**Vitis vinifera C2 domain-containing protein (VIT_16s0050g00870) [F6H6F0]**

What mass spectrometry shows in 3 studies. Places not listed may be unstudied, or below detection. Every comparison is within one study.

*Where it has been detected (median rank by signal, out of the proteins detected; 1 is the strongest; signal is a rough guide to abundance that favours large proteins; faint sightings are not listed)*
leaf petiole — no. 540 of 3900 (1 study)
leaf petiole (Vitis vinifera with Grapevine red blotch virus) — no. 650 of 4000 (1 study)
berry skin (Vitis vinifera with Vitis labrusca) — no. 310 of 820 (1 study)
berry mesocarp — no. 430 of 1400 (1 study)
leaf (Vitis vinifera with Grapevine red blotch virus) — no. 1100 of 3000 (1 study)
leaf — no. 1200 of 2900 (1 study)
young leaf — no. 1400 of 2400 (1 study)
young leaf (Vitis vinifera with Grapevine red blotch virus) — no. 1500 of 2400 (1 study)

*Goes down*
veraison vs pre-veraison — berry mesocarp of Niagara Rosada grapevine — 1.8× (n=3)